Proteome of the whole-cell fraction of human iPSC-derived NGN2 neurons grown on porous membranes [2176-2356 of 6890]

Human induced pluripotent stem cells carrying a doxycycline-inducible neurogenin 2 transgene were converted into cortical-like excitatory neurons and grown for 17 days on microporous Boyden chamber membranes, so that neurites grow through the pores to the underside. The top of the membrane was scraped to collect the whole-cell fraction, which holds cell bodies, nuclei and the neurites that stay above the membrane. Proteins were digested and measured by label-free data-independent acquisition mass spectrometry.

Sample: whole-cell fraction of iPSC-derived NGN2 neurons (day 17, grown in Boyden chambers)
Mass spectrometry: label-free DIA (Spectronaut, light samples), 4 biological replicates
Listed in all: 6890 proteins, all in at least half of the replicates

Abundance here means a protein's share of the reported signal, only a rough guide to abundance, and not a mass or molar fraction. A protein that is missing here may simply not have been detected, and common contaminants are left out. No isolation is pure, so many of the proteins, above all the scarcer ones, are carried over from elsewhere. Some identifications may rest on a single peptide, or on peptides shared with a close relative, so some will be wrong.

rank	gene	protein	share (ppm)	detected_in	usual_location
2176	DHX36	ATP-dependent DNA/RNA helicase DHX36	54	4/4	nucleus and cytoplasm
2177	SNRPB2	U2 small nuclear ribonucleoprotein B''	54	4/4	nucleus
2178	B4GALNT1	Beta-1,4 N-acetylgalactosaminyltransferase 1	54	4/4	Golgi
2179	PNKD	Probable thioesterase PNKD	54	4/4	cell membrane and mitochondrion
2180	SCARB2	Lysosome membrane protein 2	54	4/4	lysosome
2181	FIP1L1	Pre-mRNA 3'-end-processing factor FIP1	54	4/4	nucleus
2182	POLR2B	DNA-directed RNA polymerase II subunit RPB2	54	4/4	nucleus
2183	CERS6	Ceramide synthase 6	54	4/4	endoplasmic reticulum
2184	ATPAF2	ATP synthase mitochondrial F1 complex assembly factor 2	54	4/4	mitochondrion
2185	PRP4K	Serine/threonine-protein kinase PRP4 homolog	54	4/4	nucleus and chromosome
2186	PDXK	Pyridoxal kinase	54	4/4	cytoplasm and cytosol
2187	AGAP3	Arf-GAP with GTPase, ANK repeat and PH domain-containing protein 3	54	4/4	cytoplasm
2188	INPP4A	Inositol polyphosphate-4-phosphatase type I A	54	4/4	early endosome membrane and recycling endosome membrane
2189	PPM1B	Protein phosphatase 1B	54	4/4	cytoplasm and cytosol
2190	AP3D1	AP-3 complex subunit delta-1	54	4/4	cytoplasm and Golgi
2191	ARMC10	Armadillo repeat-containing protein 10	54	4/4	endoplasmic reticulum and mitochondrion
2192	DNAJC7	DnaJ homolog subfamily C member 7	53	4/4	cytoplasm and nucleus
2193	MRPS5	Small ribosomal subunit protein uS5m	53	4/4	mitochondrion
2194	MT-ND4	NADH-ubiquinone oxidoreductase chain 4	53	4/4	mitochondrion
2195	ABR	Active breakpoint cluster region-related protein	53	4/4	cell projection and dendritic spine
2196	DCBLD2	Discoidin, CUB and LCCL domain-containing protein 2	53	4/4	membrane
2197	CTTN	Src substrate cortactin	53	4/4	cytoplasm and cytoskeleton
2198	KHDRBS2	KH domain-containing, RNA-binding, signal transduction-associated protein 2	53	4/4	nucleus
2199	ADRM1	Proteasomal ubiquitin receptor ADRM1	53	4/4	cytoplasm and nucleus
2200	RGMA	Repulsive guidance molecule A	53	4/4	cell membrane
2201	RMDN1	Regulator of microtubule dynamics protein 1	53	4/4	cytoplasm and cytoskeleton
2202	HSPBP1	Hsp70-binding protein 1	53	4/4	
2203	RAF1	RAF proto-oncogene serine/threonine-protein kinase	53	4/4	cytoplasm and cell membrane
2204	TRAPPC1	Trafficking protein particle complex subunit 1	53	4/4	Golgi and endoplasmic reticulum
2205	CLINT1	Clathrin interactor 1	53	4/4	cytoplasm and perinuclear region
2206	DCTN3	Dynactin subunit 3	53	4/4	cytoplasm and cytoskeleton
2207	PDPR	Pyruvate dehydrogenase phosphatase regulatory subunit, mitochondrial	53	4/4	mitochondrion
2208	ZIC2	Zinc finger protein ZIC 2	53	4/4	nucleus and cytoplasm
2209	WDR5	WD repeat-containing protein 5	53	4/4	nucleus
2210	HS1BP3	HCLS1-binding protein 3	53	4/4	
2211	APOOL	MICOS complex subunit MIC27	53	4/4	mitochondrion
2212	SLC25A20	Mitochondrial carnitine/acylcarnitine carrier protein	53	4/4	mitochondrion
2213	HINT1	Adenosine 5'-monophosphoramidase HINT1	53	4/4	cytoplasm and nucleus
2214	ISG15	Ubiquitin-like protein ISG15	53	3/4	cytoplasm and secreted
2215	UQCRQ	Cytochrome b-c1 complex subunit 8	53	4/4	mitochondrion
2216	TMED9	Transmembrane emp24 domain-containing protein 9	53	4/4	endoplasmic reticulum and Golgi
2217	RABGGTA	Geranylgeranyl transferase type-2 subunit alpha	53	4/4	
2218	RAI14	Ankycorbin	53	4/4	cytoplasm and cytoskeleton
2219	MRPL45	Large ribosomal subunit protein mL45	53	4/4	mitochondrion
2220	OCIAD1	OCIA domain-containing protein 1	53	4/4	endosome
2221	HABP4	Intracellular hyaluronan-binding protein 4	53	4/4	nucleus and cytoplasm
2222	BPNT2	Golgi-resident adenosine 3',5'-bisphosphate 3'-phosphatase	53	4/4	Golgi
2223	WDR46	WD repeat-containing protein 46	53	4/4	nucleus and nucleolus
2224	MRPS25	Small ribosomal subunit protein mS25	53	4/4	mitochondrion
2225	P3H1	Prolyl 3-hydroxylase 1	53	4/4	endoplasmic reticulum and secreted
2226	DYNLT1	Dynein light chain Tctex-type 1	53	4/4	Golgi and cytoplasm
2227	CBS	Cystathionine beta-synthase	53	4/4	cytoplasm and nucleus
2228	RTRAF	RNA transcription, translation and transport factor protein	53	4/4	nucleus and cytoplasm
2229	AARS2	Alanine--tRNA ligase, mitochondrial	53	4/4	mitochondrion
2230	VPS16	Vacuolar protein sorting-associated protein 16 homolog	53	4/4	late endosome membrane and lysosome
2231	RO60	RNA-binding protein RO60	52	4/4	cytoplasm
2232	PSMB7	Proteasome subunit beta type-7	52	4/4	cytoplasm and nucleus
2233	GGT7	Glutathione hydrolase 7	52	4/4	membrane
2234	SERINC1	Serine incorporator 1	52	4/4	endoplasmic reticulum
2235	PPP1CB	Serine/threonine-protein phosphatase PP1-beta catalytic subunit	52	4/4	cytoplasm and nucleus
2236	ATP6V1G1	V-type proton ATPase subunit G 1	52	4/4	apical cell membrane
2237	FAM131B	Protein FAM131B	52	4/4	
2238	DUSP3	Dual specificity protein phosphatase 3	52	4/4	nucleus and cytoplasm
2239	PRPF38B	Pre-mRNA-splicing factor 38B	52	4/4	nucleus
2240	HID1	Protein HID1	52	4/4	cytoplasm and Golgi
2241	NAA25	N-alpha-acetyltransferase 25, NatB auxiliary subunit	52	4/4	cytoplasm
2242	MYH14	Myosin-14	52	4/4	
2243	SARAF	Store-operated calcium entry-associated regulatory factor	52	3/4	endoplasmic reticulum
2244	ODR4	Protein odr-4 homolog	52	4/4	membrane
2245	LAS1L	Ribosomal biogenesis protein LAS1L	52	4/4	nucleus and nucleolus
2246	MACROD1	ADP-ribose glycohydrolase MACROD1	52	4/4	nucleus
2247	PHYHIPL	Phytanoyl-CoA hydroxylase-interacting protein-like	52	4/4	
2248	SLX9	Ribosome biogenesis protein SLX9 homolog	52	4/4	nucleus and nucleolus
2249	TMA16	Translation machinery-associated protein 16	52	4/4	nucleus
2250	EMC6	ER membrane protein complex subunit 6	52	4/4	endoplasmic reticulum
2251	ECSIT	Evolutionarily conserved signaling intermediate in Toll pathway, mitochondrial	52	4/4	cytoplasm and nucleus
2252	RALGAPB	Ral GTPase-activating protein subunit beta	52	4/4	
2253	CDH4	Cadherin-4	52	4/4	cell membrane
2254	RAD21	Double-strand-break repair protein rad21 homolog	52	4/4	nucleus and chromosome
2255	DOCK7	Dedicator of cytokinesis protein 7	52	4/4	cell projection and axon
2256	CNTNAP1	Contactin-associated protein 1	52	4/4	membrane and cell junction
2257	NUP188	Nucleoporin NUP188	52	4/4	nucleus and nuclear pore complex
2258	SUPT5H	Transcription elongation factor SPT5	52	4/4	nucleus
2259	TIMM17B	Mitochondrial import inner membrane translocase subunit Tim17-B	52	4/4	mitochondrion
2260	HECTD4	Probable E3 ubiquitin-protein ligase HECTD4	52	4/4	membrane
2261	WIPF2	WAS/WASL-interacting protein family member 2	51	4/4	cytoplasm and cytoskeleton
2262	POLR2G	DNA-directed RNA polymerase II subunit RPB7	51	4/4	nucleus
2263	ZNF384	Zinc finger protein 384	51	4/4	nucleus
2264	GATB	Glutamyl-tRNA(Gln) amidotransferase subunit B, mitochondrial	51	4/4	mitochondrion
2265	SRGAP3	SLIT-ROBO Rho GTPase-activating protein 3	51	4/4	
2266	GOLGA2	Golgin subfamily A member 2	51	4/4	Golgi and endoplasmic reticulum
2267	LEMD2	LEM domain-containing protein 2	51	4/4	nucleus and cytoplasm
2268	TIMMDC1	Complex I assembly factor TIMMDC1, mitochondrial	51	4/4	mitochondrion
2269	LAGE3	EKC/KEOPS complex subunit LAGE3	51	4/4	cytoplasm and nucleus
2270	SMARCA4	SWI/SNF-related matrix-associated actin-dependent regulator of chromatin subfamily A member 4	51	4/4	nucleus
2271	NXN	Nucleoredoxin	51	4/4	cytoplasm and cytosol
2272	EBF3	Transcription factor COE3	51	4/4	nucleus
2273	ABI2	Abl interactor 2	51	4/4	cytoplasm and nucleus
2274	CRYZ	Quinone oxidoreductase	51	4/4	cytoplasm
2275	NR1I2	Nuclear receptor subfamily 1 group I member 2	51	4/4	nucleus
2276	MVK	Mevalonate kinase	51	4/4	cytoplasm and peroxisome
2277	UBLCP1	Ubiquitin-like domain-containing CTD phosphatase 1	51	4/4	nucleus
2278	INS-IGF2/INS	Insulin, isoform 2	51	4/4	
2279	SEPTIN10	Septin-10	51	4/4	cytoplasm and cytoskeleton
2280	SELENOT	Thioredoxin reductase-like selenoprotein T	51	4/4	endoplasmic reticulum
2281	CCDC93	Coiled-coil domain-containing protein 93	51	4/4	early endosome
2282	PARD6B	Partitioning defective 6 homolog beta	51	4/4	cytoplasm and cell membrane
2283	DLG1	Disks large homolog 1	51	4/4	cell membrane and basolateral cell membrane
2284	RUNDC3A	RUN domain-containing protein 3A	51	4/4	
2285	RPS27L	Ribosomal protein eS27-like	51	4/4	
2286	CARS2	Probable cysteine--tRNA ligase, mitochondrial	51	4/4	mitochondrion
2287	KRR1	KRR1 small subunit processome component homolog	51	4/4	nucleus and nucleolus
2288	STK39	STE20/SPS1-related proline-alanine-rich protein kinase	51	4/4	cytoplasm and nucleus
2289	BCAT2	Branched-chain-amino-acid aminotransferase, mitochondrial	50	4/4	mitochondrion
2290	NDRG3	Protein NDRG3	50	4/4	
2291	CRBN	Protein cereblon	50	4/4	cytoplasm and nucleus
2292	RFC5	Replication factor C subunit 5	50	4/4	nucleus
2293	GALE	UDP-glucose 4-epimerase	50	4/4	
2294	MSTO1	Protein misato homolog 1	50	4/4	mitochondrion and cytoplasm
2295	PSPH	Phosphoserine phosphatase	50	4/4	cytoplasm and cytosol
2296	FZD7	Frizzled-7	50	4/4	cell membrane and endosome membrane
2297	ARL6IP4	ADP-ribosylation factor-like protein 6-interacting protein 4	50	4/4	nucleus and nucleolus
2298	ROCK2	Rho-associated protein kinase 2	50	4/4	cytoplasm and cell membrane
2299	GLMN	Glomulin	50	4/4	
2300	DPCD	Protein DPCD	50	4/4	
2301	RDH14	Retinol dehydrogenase 14	50	4/4	
2302	EXOC2	Exocyst complex component 2	50	4/4	midbody and midbody ring
2303	SLC4A8	Electroneutral sodium bicarbonate exchanger 1	50	4/4	apical cell membrane and basolateral cell membrane
2304	BCR	Breakpoint cluster region protein	50	4/4	postsynaptic density and cell projection
2305	TAF1B	TATA box-binding protein-associated factor RNA polymerase I subunit B	50	4/4	nucleus and nucleolus
2306	GTF3C4	General transcription factor 3C polypeptide 4	50	4/4	nucleus
2307	PHF23	PHD finger protein 23	50	4/4	nucleus and cytoplasm
2308	MGST1	Microsomal glutathione S-transferase 1	50	4/4	endoplasmic reticulum and mitochondrion
2309	PREPL	Prolyl endopeptidase-like	50	4/4	cytoplasm and cytosol
2310	TRNT1	CCA tRNA nucleotidyltransferase 1, mitochondrial	50	4/4	mitochondrion and cytoplasm
2311	NME1	Nucleoside diphosphate kinase A	50	4/4	cytoplasm and nucleus
2312	PRKCD	Protein kinase C delta type	50	4/4	cytoplasm and perinuclear region
2313	GRPEL1	GrpE protein homolog 1, mitochondrial	50	4/4	mitochondrion
2314	SLC25A10	Mitochondrial dicarboxylate carrier	50	4/4	mitochondrion
2315	MED1	Mediator of RNA polymerase II transcription subunit 1	50	4/4	nucleus
2316	CTR9	RNA polymerase-associated protein CTR9 homolog	50	4/4	nucleus
2317	SMNDC1	Survival of motor neuron-related-splicing factor 30	50	4/4	nucleus and cajal body
2318	BCAP31	B-cell receptor-associated protein 31	50	4/4	endoplasmic reticulum
2319	UPF3B	Regulator of nonsense transcripts 3B	50	4/4	nucleus and cytoplasm
2320	MANF	Mesencephalic astrocyte-derived neurotrophic factor	50	4/4	secreted and endoplasmic reticulum
2321	CSNK1G3	Casein kinase I isoform gamma-3	50	4/4	cytoplasm
2322	TPRG1L	Tumor protein p63-regulated gene 1-like protein	49	4/4	cytoplasmic vesicle and secretory vesicle
2323	GNAI1	Guanine nucleotide-binding protein G(i) subunit alpha-1	49	4/4	nucleus and cytoplasm
2324	NDUFS4	NADH dehydrogenase [ubiquinone] iron-sulfur protein 4, mitochondrial	49	4/4	mitochondrion
2325	SUGT1	Protein SGT1 homolog	49	4/4	cytoplasm and nucleus
2326	CD63	CD63 antigen	49	3/4	cell membrane and lysosome
2327	EXOSC7	Exosome complex component RRP42	49	4/4	nucleus and nucleolus
2328	RUFY2	RUN and FYVE domain-containing protein 2	49	4/4	nucleus
2329	BRD4	Bromodomain-containing protein 4	49	4/4	nucleus and chromosome
2330	PNPLA4	Patatin-like phospholipase domain-containing protein 4	49	4/4	mitochondrion
2331	ACOT1	Acyl-coenzyme A thioesterase 1	49	4/4	cytoplasm and cytosol
2332	CDK9	Cyclin-dependent kinase 9	49	4/4	nucleus and cytoplasm
2333	UBAP2L	Ubiquitin-associated protein 2-like	49	4/4	nucleus and chromosome
2334	ZMYND8	MYND-type zinc finger-containing chromatin reader ZMYND8	49	4/4	nucleus and chromosome
2335	HSPA12A	Heat shock 70 kDa protein 12A	49	4/4	cytoplasm and nucleus
2336	ZMPSTE24	CAAX prenyl protease 1 homolog	49	4/4	endoplasmic reticulum and nucleus
2337	EXOSC5	Exosome complex component RRP46	49	4/4	nucleus and nucleolus
2338	SURF2	Surfeit locus protein 2	49	4/4	
2339	INPPL1	Phosphatidylinositol 3,4,5-trisphosphate 5-phosphatase 2	49	4/4	cytoplasm and cytosol
2340	WDR36	WD repeat-containing protein 36	49	4/4	nucleus and nucleolus
2341	ATPAF1	ATP synthase mitochondrial F1 complex assembly factor 1	49	4/4	mitochondrion
2342	RAB39B	Ras-related protein Rab-39B	49	4/4	cell membrane and cytoplasmic vesicle membrane
2343	VMP1	Vacuole membrane protein 1	49	4/4	endoplasmic reticulum and cell membrane
2344	RPA3	Replication protein A 14 kDa subunit	49	4/4	nucleus
2345	SDCCAG8	Serologically defined colon cancer antigen 8	49	4/4	cytoplasm and cytoskeleton
2346	ISOC2	Isochorismatase domain-containing protein 2	48	4/4	cytoplasm and nucleus
2347	PRPSAP2	Phosphoribosyl pyrophosphate synthase-associated protein 2	48	4/4	
2348	TBC1D15	TBC1 domain family member 15	48	4/4	cytoplasm
2349	CRAT	Carnitine O-acetyltransferase	48	4/4	endoplasmic reticulum and peroxisome
2350	TPPP	Tubulin polymerization-promoting protein	48	4/4	Golgi and cytoplasm
2351	RAP1GDS1	Rap1 GTPase-GDP dissociation stimulator 1	48	4/4	cytoplasm and cytosol
2352	PAAF1	Proteasomal ATPase-associated factor 1	48	4/4	
2353	REXO2	Oligoribonuclease, mitochondrial	48	4/4	mitochondrion and cytoplasm
2354	HMOX2	Heme oxygenase 2	48	4/4	microsome membrane and endoplasmic reticulum
2355	SMAP2	Stromal membrane-associated protein 2	48	4/4	cytoplasm
2356	NUP35	Nucleoporin NUP35	48	4/4	nucleus and nuclear pore complex